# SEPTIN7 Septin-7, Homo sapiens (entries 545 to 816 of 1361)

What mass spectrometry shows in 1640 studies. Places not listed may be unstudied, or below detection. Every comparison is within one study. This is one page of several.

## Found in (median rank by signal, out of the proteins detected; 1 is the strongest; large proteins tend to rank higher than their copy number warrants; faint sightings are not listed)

VCaP cells [no. 740 of 6300 (2 studies, 580 to 910)]
U937 cells [no. 690 of 5400 (6 studies, 380 to 910)]
LS174T cells [no. 640 of 4700 (2 studies, 640 to 650)]
EA.hy926 cells [no. 830 of 7900 (2 studies, 790 to 870)]
monocytes [no. 510 of 2900 (4 studies, 490 to 640)]
143B cells [no. 630 of 4500 (1 study)]
visceral adipose tissue [no. 450 of 2300 (3 studies, 390 to 450)]
skeletal muscle organoids [no. 290 of 920 (1 study)]
medulla-derived Silk-Ovarioids [no. 230 of 580 (1 study)]
OCI-AML2 cells [no. 690 of 5200 (2 studies, 680 to 690)]
placenta [no. 380 of 1600 (3 studies, 360 to 820)]
PEO1 cells [no. 760 of 6300 (1 study)]
SW48 cells [no. 560 of 3400 (1 study)]
thyroid gland [no. 600 of 4000 (3 studies, 540 to 680)]
Kasumi-1 cells [no. 640 of 4500 (3 studies, 340 to 780)]
embryonic stem cells [no. 810 of 7100 (6 studies, 630 to 1100)]
HK-2 cells [no. 650 of 4600 (2 studies, 640 to 670)]
Caki-2 cells [no. 290 of 910 (1 study)]
PLB-985 cells [no. 740 of 5900 (1 study)]
SIG-M5 cells [no. 740 of 5800 (1 study)]
breast tumor [no. 550 of 3200 (7 studies, 280 to 2200)]
pluripotent stem cells [no. 730 of 5600 (1 study)]
HEK293 cells [no. 720 of 5400 (51 studies, middle half 510 to 910)]
HPDE cells [no. 490 of 2500 (1 study)]
OSU-CLL cells [no. 280 of 840 (1 study)]
KM12SM cells [no. 800 of 6700 (1 study)]
MIA PaCa-2 cells [no. 690 of 5000 (12 studies, middle half 530 to 920)]
PL45 cells [no. 490 of 2500 (1 study)]
HepAD38 cells [no. 650 of 4400 (1 study)]
OVCAR-3 cells [no. 840 of 7300 (3 studies, 720 to 1500)]
QBI-293 cells [no. 820 of 7000 (1 study)]
SKOV3-IP1 cells [no. 780 of 6300 (1 study)]
IMR-90 cells [no. 850 of 7500 (1 study)]
KMS-34 cells [no. 670 of 4700 (1 study)]
blood neutrophils [no. 610 of 3800 (9 studies, middle half 490 to 710)]
amnion [no. 450 of 2100 (1 study)]
VM-Cub-1 cells [no. 480 of 2400 (1 study)]
NCI-H929 cells [no. 910 of 8500 (1 study)]
293T cells [no. 730 of 5400 (2 studies, 660 to 790)]
fibroblasts (Homo sapiens with Human betaherpesvirus 5) [no. 820 of 6900 (1 study)]
A549-hACE2 cells (Homo sapiens with Severe acute respiratory syndrome coronavirus 2) [no. 820 of 6700 (1 study)]
pancreatic cancer cells [no. 790 of 6300 (3 studies, 140 to 1600)]
cultured adipocytes [no. 770 of 6000 (1 study)]
HMC3 cells [no. 900 of 8100 (2 studies, 410 to 1400)]
MUTZ-3 cells [no. 650 of 4200 (1 study)]
oral squamous cell carcinoma [no. 680 of 4600 (1 study)]
LM3 cells [no. 730 of 5300 (1 study)]
AMO-1 cells [no. 630 of 3900 (2 studies, 490 to 770)]
GP2d cells [no. 790 of 6200 (1 study)]
pancreatic stellate cells [no. 520 of 2600 (2 studies, 120 to 910)]
articular cartilage [no. 630 of 3800 (2 studies, 380 to 870)]
seminal vesicle [no. 430 of 1800 (1 study)]
HD-MB03 cells [no. 660 of 4300 (2 studies, 590 to 740)]
HBEC3-KT cells [no. 690 of 4600 (1 study)]
granulosa cells [no. 640 of 4000 (4 studies, 560 to 670)]
A549-hACE2 cells [no. 830 of 6700 (1 study)]
neuroblastoma cells [no. 400 of 1600 (3 studies, 370 to 470)]
SW480 and SW620 cells [no. 610 of 3700 (1 study)]
HEK293T cells [no. 740 of 5300 (46 studies, middle half 570 to 920)]
DU145 cells [no. 800 of 6200 (2 studies, 730 to 870)]
HSC-6 cells [no. 580 of 3200 (1 study)]
imBMEP-A cells [no. 600 of 3500 (1 study)]
menstrual blood-derived mesenchymal stem cells [no. 360 of 1300 (1 study)]
sonicate fluid [no. 540 of 2700 (1 study)]
DLD-1 cells [no. 670 of 4200 (8 studies, middle half 530 to 720)]
KM12C cells [no. 850 of 6800 (1 study)]
A375R cells [no. 780 of 5600 (1 study)]
bone marrow stromal stem cells [no. 630 of 3700 (1 study)]
intestinal epithelial cell monolayers [no. 770 of 5500 (1 study)]
kidney tubulointerstitium [no. 860 of 6800 (1 study)]
inner limiting membrane [no. 270 of 670 (1 study)]
H1975 cells [no. 580 of 3000 (1 study)]
neutrophils [no. 560 of 2900 (5 studies, 250 to 780)]
MelJuSo cells [no. 750 of 5000 (2 studies, 720 to 770)]
A549-ACE2 cells (Homo sapiens with Severe acute respiratory syndrome coronavirus 2) [no. 800 of 5700 (3 studies, 190 to 1200)]
A549-ACE2 cells [no. 800 of 5700 (3 studies, 190 to 1200)]
22Rv1 cells [no. 750 of 5100 (9 studies, middle half 660 to 1600)]
OVSAHO cells [no. 750 of 5000 (1 study)]
HEK293 Flp-In cells [no. 970 of 8400 (1 study)]
H1688 cells [no. 490 of 2200 (1 study)]
K562 cells [no. 820 of 5900 (20 studies, middle half 680 to 1200)]
ChiPS4 cells [no. 660 of 3900 (1 study)]
MNT-1 cells [no. 810 of 5800 (2 studies, 480 to 1100)]
SW620 cells [no. 750 of 5000 (6 studies, 530 to 1100)]
colorectal cancer organoids [no. 720 of 4600 (4 studies, 610 to 760)]
U-87 MG cells [no. 770 of 5200 (4 studies, 540 to 990)]
bone marrow plasma cells [no. 750 of 4900 (2 studies, 700 to 800)]
esophagus [no. 560 of 2800 (6 studies, 420 to 930)]
786-O cells [no. 430 of 1600 (1 study)]
iPSC-derived cardiomyocyte differentiation culture [no. 710 of 4400 (1 study)]
jejunal enterocytes [no. 840 of 6200 (1 study)]
trophectoderm-like cells [no. 1000 of 8600 (1 study)]
Patu-T cells [no. 560 of 2800 (1 study)]
monocyte-derived macrophages [no. 670 of 3900 (10 studies, middle half 450 to 810)]
bladder cancer cell lines [no. 750 of 4900 (1 study)]
distal colon [no. 430 of 1600 (1 study)]
jejunal enteroids [no. 890 of 6700 (1 study)]
A431/CCKBR cells [no. 640 of 3500 (1 study)]
NCI-H660 cells [no. 1100 of 9500 (1 study)]
proximal colon [no. 430 of 1600 (1 study)]
intestinal organoid monolayers (Homo sapiens with microbial community) [no. 870 of 6300 (1 study)]
MDA-MB-435 cells [no. 490 of 2000 (1 study)]
pelvis [no. 810 of 5400 (1 study)]
alveolar type 2 epithelial cells [no. 560 of 2600 (1 study)]
BEAS-2B cells [no. 550 of 2500 (3 studies, 430 to 560)]
Burkitt lymphoma tumor [no. 780 of 4900 (1 study)]
transplanted colon organoids [no. 770 of 4700 (1 study)]
HEL cells [no. 830 of 5500 (1 study)]
dental pulp [no. 330 of 870 (1 study)]
colon goblet cells [no. 930 of 6800 (1 study)]
prostate cancer organoids [no. 950 of 7100 (1 study)]
MDA-MB-415 cells [no. 720 of 4000 (1 study)]
MCF-7 cells [no. 740 of 4200 (35 studies, middle half 570 to 920)]
ML-2 cells [no. 870 of 5800 (1 study)]
brain microvascular endothelial cells [no. 830 of 5300 (3 studies, 410 to 1100)]
pancreatic islets [no. 780 of 4700 (3 studies, 690 to 950)]
CD4+ CAR-T cells [no. 820 of 5100 (1 study)]
MKN cells [no. 540 of 2200 (1 study)]
temporal artery [no. 740 of 4200 (1 study)]
LUHMES cells [no. 790 of 4700 (2 studies, 750 to 830)]
H460 cells [no. 800 of 4800 (2 studies, 600 to 1000)]
cardiac microtissue [no. 660 of 3300 (1 study)]
uterine fluid [no. 570 of 2400 (1 study)]
NCI-H23 cells [no. 860 of 5400 (2 studies, 460 to 1300)]
MFM223 and MDA-MB-231 cells [no. 970 of 6900 (1 study)]
EBC-1 cells [no. 820 of 5000 (2 studies, 460 to 1200)]
monocytes (Homo sapiens with Zika virus) [no. 630 of 2800 (1 study)]
anterior lens capsule [no. 870 of 5500 (1 study)]
PL-21 cells [no. 890 of 5700 (1 study)]
heart left ventricle [no. 780 of 4300 (4 studies, 730 to 800)]
terminal ileum [no. 460 of 1500 (1 study)]
NCI-H838 cells [no. 670 of 3100 (1 study)]
HepaRG cells [no. 560 of 2200 (3 studies, 460 to 870)]
T-REx-293 cells [no. 1000 of 7100 (2 studies, 760 to 1200)]
THP-1 cells [no. 800 of 4400 (17 studies, middle half 650 to 980)]
SW1463 cells [no. 1100 of 8600 (1 study)]
stratum corneum [no. 710 of 3500 (1 study)]
stem cell-derived cerebral organoids [no. 890 of 5600 (1 study)]
Huh7 xenograft tumor (Homo sapiens with Mus musculus) [no. 800 of 4400 (1 study)]
heart [no. 710 of 3500 (4 studies, 540 to 950)]
low-density neutrophils [no. 690 of 3200 (1 study)]
pancreatic cancer cell lines [no. 720 of 3500 (1 study)]
iPSC-derived retinal pigment epithelium [no. 1100 of 7600 (1 study)]
chorionic villi [no. 410 of 1100 (2 studies, 370 to 450)]
iPS cells [no. 700 of 3400 (5 studies, 420 to 740)]
colorectal adenoma [no. 870 of 5200 (2 studies, 800 to 950)]
lung alveoli [no. 500 of 1700 (1 study)]
left ventricle [no. 880 of 5300 (4 studies, 580 to 1100)]
MCF10A cells [no. 710 of 3400 (11 studies, middle half 650 to 870)]
epidermis of skin equivalent [no. 740 of 3700 (1 study)]
brain parenchyma [no. 290 of 570 (1 study)]
liver spheroids [no. 750 of 3700 (2 studies, 530 to 970)]
LN-18 cells [no. 580 of 2300 (1 study)]
HBLAK cells [no. 610 of 2400 (1 study)]
LNCaP cells [no. 870 of 5000 (8 studies, middle half 810 to 1100)]
Caki-1 cells [no. 510 of 1700 (2 studies, 370 to 660)]
appendix [no. 560 of 2000 (1 study)]
3D intestinal model [no. 410 of 1100 (1 study)]
skull bone marrow [no. 820 of 4300 (1 study)]
BeWo b30 cells [no. 790 of 4000 (1 study)]
SK-MEL-2 cells [no. 1000 of 6600 (1 study)]
breast lobules [no. 380 of 900 (1 study)]
T24 cells [no. 690 of 3000 (3 studies, 480 to 1400)]
exocrine pancreas [no. 960 of 5800 (2 studies, 830 to 1100)]
THP-1 cells (Homo sapiens with Semliki Forest virus) [no. 890 of 4900 (1 study)]
LN-229 cells [no. 560 of 2000 (2 studies, 550 to 570)]
3D intestinal model (Homo sapiens with Entamoeba histolytica) [no. 450 of 1200 (1 study)]
bile duct [no. 670 of 2800 (2 studies, 390 to 940)]
lung fibroblasts on scaffold [no. 250 of 390 (1 study)]
liver [no. 870 of 4700 (21 studies, middle half 730 to 1100)]
UMRC-2 cells [no. 630 of 2400 (1 study)]
endometrium [no. 810 of 4000 (1 study)]
abdominal aorta [no. 320 of 600 (1 study)]
embryo [no. 440 of 1200 (1 study)]
intracellular in epithelial cells (Pseudomonas aeruginosa with Homo sapiens) [no. 840 of 4200 (1 study)]
OMM2.3 cells [no. 740 of 3300 (1 study)]
decidua [no. 560 of 1900 (1 study)]
esophageal epithelium [no. 650 of 2500 (1 study)]
endometrial organoids [no. 420 of 1100 (1 study)]
NB4 cells [no. 910 of 4900 (2 studies, 680 to 1100)]
NUGC cells [no. 620 of 2200 (1 study)]
MKL-1 cells (Homo sapiens with Merkel cell polyomavirus) [no. 810 of 3900 (1 study)]
NCI-H292 cells [no. 590 of 2000 (1 study)]
occipital artery [no. 850 of 4200 (1 study)]
right atrial appendage [no. 820 of 3900 (1 study)]
EGI-1 cells [no. 1000 of 5800 (1 study)]
cervical squamous cell carcinoma cells [no. 1000 of 6300 (1 study)]
melanoma tumor [no. 690 of 2700 (1 study)]
colon organoids [no. 760 of 3300 (3 studies, 380 to 930)]
spinal cord [no. 380 of 820 (1 study)]
HepG2 cells [no. 1100 of 6400 (18 studies, middle half 840 to 1500)]
sperm [no. 760 of 3300 (8 studies, middle half 680 to 880)]
ileal surface epithelium [no. 430 of 1100 (1 study)]
cerebellar white matter [no. 400 of 890 (1 study)]
LNCaP-abl cells [no. 580 of 1900 (1 study)]
subplate [no. 390 of 830 (1 study)]
epidermal keratinocytes [no. 730 of 2900 (3 studies, 260 to 1500)]
iPSC-derived neural stem cells (Homo sapiens with Dengue virus) [no. 520 of 1500 (1 study)]
pelvis bone marrow [no. 1000 of 5500 (1 study)]
AGS cells [no. 980 of 5300 (3 studies, 780 to 1100)]
dermal interstitial fluid [no. 490 of 1300 (1 study)]
right ventricle myocardium [no. 700 of 2600 (1 study)]
Flp-In T-REx 293 cells [no. 1200 of 8300 (1 study)]
Huh1 cells [no. 1000 of 5900 (2 studies, 890 to 1200)]
blood serum [no. 500 of 1300 (1 study)]
Flp-In 293 cells [no. 1200 of 7700 (1 study)]
germinal vesicle oocytes [no. 1100 of 6000 (1 study)]
HCCLM3 cells [no. 1100 of 5800 (1 study)]
triple-negative breast cancer cells [no. 670 of 2300 (1 study)]
maternal-fetal contact region [no. 490 of 1200 (1 study)]
circulating osteoprogenitor cells [no. 750 of 2900 (1 study)]
gingival crevicular fluid (Homo sapiens with microbial community) [no. 700 of 2500 (1 study)]
kidney [no. 780 of 3100 (8 studies, middle half 490 to 1000)]
intervertebral disc [no. 530 of 1400 (1 study)]
stem cell-derived islets [no. 970 of 4700 (1 study)]
intracranial artery [no. 290 of 420 (1 study)]
thrombus [no. 600 of 1800 (2 studies, 270 to 930)]
SNU-423 cells [no. 1200 of 6600 (1 study)]
THP-1 macrophages [no. 1000 of 4900 (9 studies, middle half 610 to 1100)]
adrenal medulla [no. 710 of 2400 (1 study)]
thyroid [no. 630 of 1900 (3 studies, 490 to 700)]
striatum [no. 420 of 840 (1 study)]
lymph node [no. 650 of 2000 (1 study)]
gingival epithelial cells [no. 490 of 1100 (1 study)]
HGEK-16 gingival keratinocytes (Homo sapiens with Aggregatibacter actinomycetemcomitans) [no. 840 of 3300 (1 study)]
astrocytes [no. 920 of 4000 (3 studies, 330 to 1000)]
epidermis [no. 690 of 2300 (3 studies, 490 to 1400)]
SCC-25 cells [no. 830 of 3300 (1 study)]
iPSC-derived neural stem cells (Homo sapiens with Zika virus) [no. 560 of 1500 (1 study)]
trigeminal ganglion [no. 700 of 2300 (1 study)]
left ventricle myocardium [no. 770 of 2700 (2 studies, 600 to 940)]
outer annulus fibrosus [no. 570 of 1500 (1 study)]
HGEK-16 gingival keratinocytes (Homo sapiens with Aggregatibacter aphrophilus) [no. 850 of 3300 (1 study)]
OCI cells [no. 790 of 2900 (1 study)]
2-cell embryo [no. 1200 of 6100 (1 study)]
A549-ACE2 cells (Homo sapiens with Severe acute respiratory syndrome-related coronavirus) [no. 1100 of 5700 (1 study)]
macrophages [no. 910 of 3600 (2 studies, 660 to 1200)]
honeycomb cyst airway [no. 900 of 3500 (1 study)]
HEK293T cells (Homo sapiens with Human immunodeficiency virus 2) [no. 430 of 820 (1 study)]
Huh-7 Lunet cells [no. 790 of 2700 (1 study)]
OV231 cells [no. 1300 of 7200 (1 study)]
HGEK-16 gingival keratinocytes (Homo sapiens with Aggregatibacter aphrophilus with Aggregatibacter actinomycetemcomitans) [no. 880 of 3300 (1 study)]
naive pluripotent stem cells [no. 1000 of 4300 (1 study)]
lateral ganglionic eminence [no. 430 of 770 (1 study)]
HGEK-16 gingival keratinocytes [no. 870 of 3100 (1 study)]
diffuse intrinsic pontine glioma cells [no. 800 of 2600 (1 study)]
upper respiratory tract swabs (Homo sapiens with Severe acute respiratory syndrome coronavirus 2) [no. 550 of 1200 (1 study)]
Huh7 cells (Homo sapiens with Poliovirus) [no. 670 of 1800 (1 study)]
OCI-Ly1 cells [no. 1400 of 7900 (1 study)]
mammary gland [no. 490 of 950 (1 study)]
interventricular septum [no. 1200 of 5400 (1 study)]
lung airway cells [no. 620 of 1500 (1 study)]
RT-112 cells [no. 810 of 2600 (2 studies, 690 to 940)]
tear fluid [no. 830 of 2700 (6 studies, 500 to 1300)]
pancreas [no. 960 of 3600 (6 studies, 760 to 1300)]
iPSC-derived neural stem cells [no. 620 of 1500 (1 study)]
dorsal subventricular zone [no. 450 of 770 (1 study)]
sputum [no. 760 of 2200 (2 studies, 670 to 860)]
LNCaP AI cells [no. 1300 of 6700 (1 study)]
C3A cells [no. 960 of 3400 (1 study)]
pleura [no. 1200 of 5500 (1 study)]
SK-BR-3 cells [no. 1200 of 5600 (3 studies, 940 to 1500)]
HCC38 cells [no. 520 of 960 (1 study)]
pancreatic ductal adenocarcinoma cells [no. 630 of 1400 (1 study)]
PeTa cells [no. 1000 of 3700 (1 study)]
WaGa cells (Homo sapiens with Merkel cell polyomavirus) [no. 1100 of 4200 (1 study)]
carotid artery [no. 790 of 2200 (1 study)]
Huh7 cells (Homo sapiens with Zika virus) [no. 730 of 1800 (1 study)]
bone marrow reticulocytes [no. 720 of 1700 (1 study)]
1411H cells [no. 790 of 2100 (1 study)]
tubulointerstitium [no. 620 of 1300 (1 study)]
tumor-associated macrophages [no. 1200 of 4700 (2 studies, 470 to 1900)]